## ZBTB48 chromatin immunoprecipitation–mass spectrometry in human U2OS cells

ZBTB48 (also called TZAP) is a zinc-finger transcription factor that binds telomeric TTAGGG repeats and also regulates genes elsewhere in the genome. Crosslinked chromatin from U2OS cells was immunoprecipitated with an antibody against ZBTB48 and compared with a non-specific rabbit IgG pull-down. U2OS cells maintain their telomeres by the ALT pathway, and their telomeres carry orphan nuclear receptors and PML bodies.

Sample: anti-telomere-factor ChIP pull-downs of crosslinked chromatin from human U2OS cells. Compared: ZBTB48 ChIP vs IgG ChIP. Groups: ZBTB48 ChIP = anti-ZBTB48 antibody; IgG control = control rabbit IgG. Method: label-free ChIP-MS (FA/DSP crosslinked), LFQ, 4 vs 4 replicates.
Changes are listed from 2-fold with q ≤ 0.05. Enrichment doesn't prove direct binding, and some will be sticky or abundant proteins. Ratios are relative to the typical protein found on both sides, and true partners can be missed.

Of 536 proteins compared, 68 were enriched.

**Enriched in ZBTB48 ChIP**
{"Gene": "FAM83D", "Description": "Protein FAM83D", "Fold change": "1200x", "Replicates agreeing": "4/4"}
{"Gene": "CLINT1", "Description": "Clathrin interactor 1", "Fold change": "430x", "Replicates agreeing": "4/4"}
{"Gene": "GOLGA2", "Description": "Golgin subfamily A member 2", "Fold change": "230x", "Replicates agreeing": "4/4"}
{"Gene": "TP53BP1", "Description": "TP53-binding protein 1", "Fold change": "140x", "Replicates agreeing": "4/4"}
{"Gene": "MKI67", "Description": "Proliferation marker protein Ki-67", "Fold change": "93x", "Replicates agreeing": "4/4"}
{"Gene": "EPRS1", "Description": "Bifunctional glutamate/proline--tRNA ligase", "Fold change": "74x", "Replicates agreeing": "4/4"}
{"Gene": "CROCC", "Description": "Rootletin", "Fold change": "37x", "Replicates agreeing": "4/4"}
{"Gene": "TERF2", "Description": "Telomeric repeat-binding factor 2", "Fold change": "33x", "Replicates agreeing": "4/4"}
{"Gene": "CENPF", "Description": "Centromere protein F", "Fold change": "31x", "Replicates agreeing": "4/4"}
{"Gene": "RARS1", "Description": "Arginine--tRNA ligase, cytoplasmic", "Fold change": "19x", "Replicates agreeing": "4/4"}
{"Gene": "STAT1", "Description": "Signal transducer and activator of transcription 1-alpha/beta", "Fold change": "18x", "Replicates agreeing": "4/4"}
{"Gene": "POGZ", "Description": "Pogo transposable element with ZNF domain", "Fold change": "16x", "Replicates agreeing": "4/4"}
{"Gene": "DYNLL1/DYNLL2", "Description": "Dynein light chain 1, cytoplasmic", "Fold change": "9x", "Replicates agreeing": "4/4"}
{"Gene": "KIF5B", "Description": "Kinesin-1 heavy chain", "Fold change": "8.7x", "Replicates agreeing": "4/4"}
{"Gene": "PLEKHG3", "Description": "Pleckstrin homology domain-containing family G member 3", "Fold change": "6.7x", "Replicates agreeing": "4/4"}
{"Gene": "ADNP", "Description": "Activity-dependent neuroprotector homeobox protein", "Fold change": "6.4x", "Replicates agreeing": "4/4"}
{"Gene": "SF3B3", "Description": "Splicing factor 3B subunit 3", "Fold change": "6x", "Replicates agreeing": "4/4"}
{"Gene": "ATAD2", "Description": "ATPase family AAA domain-containing protein 2", "Fold change": "5.2x", "Replicates agreeing": "4/4"}
{"Gene": "EIF3B", "Description": "Eukaryotic translation initiation factor 3 subunit B", "Fold change": "4.3x", "Replicates agreeing": "4/4"}
{"Gene": "LARS1", "Description": "Leucine--tRNA ligase, cytoplasmic", "Fold change": "3.6x", "Replicates agreeing": "4/4"}
{"Gene": "RECQL", "Description": "ATP-dependent DNA helicase Q1", "Fold change": "3.4x", "Replicates agreeing": "4/4"}
{"Gene": "PPP1CB", "Description": "Serine/threonine-protein phosphatase PP1-beta catalytic subunit", "Fold change": "3.4x", "Replicates agreeing": "4/4"}
{"Gene": "RPL8", "Description": "Large ribosomal subunit protein uL2", "Fold change": "3x", "Replicates agreeing": "4/4"}
{"Gene": "UHRF1", "Description": "E3 ubiquitin-protein ligase UHRF1", "Fold change": "3x", "Replicates agreeing": "4/4"}
{"Gene": "RRP12", "Description": "RRP12-like protein", "Fold change": "3x", "Replicates agreeing": "4/4"}
{"Gene": "VASP", "Description": "Vasodilator-stimulated phosphoprotein", "Fold change": "2.9x", "Replicates agreeing": "4/4"}
{"Gene": "KIF20A", "Description": "Kinesin-like protein KIF20A", "Fold change": "2.9x", "Replicates agreeing": "4/4"}
{"Gene": "RAN", "Description": "GTP-binding nuclear protein Ran", "Fold change": "2.8x", "Replicates agreeing": "4/4"}
{"Gene": "NSUN2", "Description": "RNA cytosine C(5)-methyltransferase NSUN2", "Fold change": "2.7x", "Replicates agreeing": "4/4"}
{"Gene": "RPS3A", "Description": "Small ribosomal subunit protein eS1", "Fold change": "2.7x", "Replicates agreeing": "3/3"}
{"Gene": "H1-2/H1-4/H1-3", "Description": "Histone H1.2", "Fold change": "2.7x", "Replicates agreeing": "4/4"}
{"Gene": "IPO7", "Description": "Importin-7", "Fold change": "2.7x", "Replicates agreeing": "4/4"}
{"Gene": "RPA1", "Description": "Replication protein A 70 kDa DNA-binding subunit", "Fold change": "2.6x", "Replicates agreeing": "4/4"}
{"Gene": "UTP18", "Description": "U3 small nucleolar RNA-associated protein 18 homolog", "Fold change": "2.6x", "Replicates agreeing": "2/2"}
{"Gene": "EWSR1", "Description": "RNA-binding protein EWS", "Fold change": "2.5x", "Replicates agreeing": "4/4"}
{"Gene": "QARS1", "Description": "Glutamine--tRNA ligase", "Fold change": "2.5x", "Replicates agreeing": "4/4"}
{"Gene": "TRIM28", "Description": "Transcription intermediary factor 1-beta", "Fold change": "2.5x", "Replicates agreeing": "4/4"}
{"Gene": "YTHDF3", "Description": "YTH domain-containing family protein 3", "Fold change": "2.4x", "Replicates agreeing": "4/4"}
{"Gene": "RPS27A/UBC", "Description": "Ubiquitin-ribosomal protein eS31 fusion protein", "Fold change": "2.3x", "Replicates agreeing": "4/4"}
{"Gene": "RSL1D1", "Description": "Ribosomal L1 domain-containing protein 1", "Fold change": "2.3x", "Replicates agreeing": "4/4"}
{"Gene": "DNAJA1", "Description": "DnaJ homolog subfamily A member 1", "Fold change": "2.3x", "Replicates agreeing": "4/4"}
{"Gene": "NUMA1", "Description": "Nuclear mitotic apparatus protein 1", "Fold change": "2.2x", "Replicates agreeing": "4/4"}
{"Gene": "UBTF", "Description": "Nucleolar transcription factor 1", "Fold change": "2.1x", "Replicates agreeing": "4/4"}
{"Gene": "DDX18", "Description": "ATP-dependent RNA helicase DDX18", "Fold change": "2.1x", "Replicates agreeing": "4/4"}
{"Gene": "ADD3", "Description": "Gamma-adducin", "Fold change": "2.1x", "Replicates agreeing": "4/4"}
{"Gene": "RPL5", "Description": "Large ribosomal subunit protein uL18", "Fold change": "2.1x", "Replicates agreeing": "4/4"}
{"Gene": "EFTUD2", "Description": "116 kDa U5 small nuclear ribonucleoprotein component", "Fold change": "2.1x", "Replicates agreeing": "4/4"}
{"Gene": "KARS1", "Description": "Lysine--tRNA ligase", "Fold change": "2x", "Replicates agreeing": "4/4"}
{"Gene": "CHD4", "Description": "Chromodomain-helicase-DNA-binding protein 4", "Fold change": "2x", "Replicates agreeing": "4/4"}

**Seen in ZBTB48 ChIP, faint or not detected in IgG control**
{"Gene": "SUMO3/SUMO4", "Protein": "Small ubiquitin-related modifier 3", "Replicates detected": "4/4"}
{"Gene": "ZBTB48", "Protein": "Zinc finger and BTB domain-containing protein 48", "Replicates detected": "4/4"}
{"Gene": "NR2C2", "Protein": "Nuclear receptor subfamily 2 group C member 2", "Replicates detected": "4/4"}
{"Gene": "PIAS1", "Protein": "E3 SUMO-protein ligase PIAS1", "Replicates detected": "4/4"}
{"Gene": "AP1G1", "Protein": "AP-1 complex subunit gamma-1", "Replicates detected": "4/4"}
{"Gene": "AIMP2", "Protein": "Aminoacyl tRNA synthase complex-interacting multifunctional protein 2", "Replicates detected": "4/4"}
{"Gene": "NR2F2/NR2F1", "Protein": "COUP transcription factor 2", "Replicates detected": "4/4"}
{"Gene": "USP33", "Protein": "Ubiquitin carboxyl-terminal hydrolase 33", "Replicates detected": "4/4"}
{"Gene": "BLTP1", "Protein": "Bridge-like lipid transfer protein family member 1", "Replicates detected": "4/4"}
{"Gene": "ZNF827", "Protein": "Zinc finger protein 827", "Replicates detected": "4/4"}
{"Gene": "TERF1", "Protein": "Telomeric repeat-binding factor 1", "Replicates detected": "4/4"}
{"Gene": "AP1M1", "Protein": "AP-1 complex subunit mu-1", "Replicates detected": "4/4"}
{"Gene": "PIAS4", "Protein": "E3 SUMO-protein ligase PIAS4", "Replicates detected": "4/4"}
{"Gene": "MEPCE", "Protein": "7SK snRNA methylphosphate capping enzyme", "Replicates detected": "4/4"}
{"Gene": "YWHAQ", "Protein": "14-3-3 protein theta", "Replicates detected": "4/4"}
{"Gene": "NOC2L", "Protein": "Nucleolar complex protein 2 homolog", "Replicates detected": "4/4"}
{"Gene": "RRP1B", "Protein": "Ribosomal RNA processing protein 1 homolog B", "Replicates detected": "4/4"}
{"Gene": "PML", "Protein": "Protein PML", "Replicates detected": "4/4"}
{"Gene": "TRIP11", "Protein": "Thyroid receptor-interacting protein 11", "Replicates detected": "4/4"}

ZBTB48 was detected in its own pull-down but not in the IgG control. The shelterin proteins TRF1 and TRF2 were enriched, as were the orphan nuclear receptors NR2C2 and NR2F2, ZNF827 and PML, all of which mark ALT telomeres. Several top-ranked proteins such as FAM83D, CLINT1 and GOLGA2 have no known link to chromatin and may reflect antibody cross-reactivity.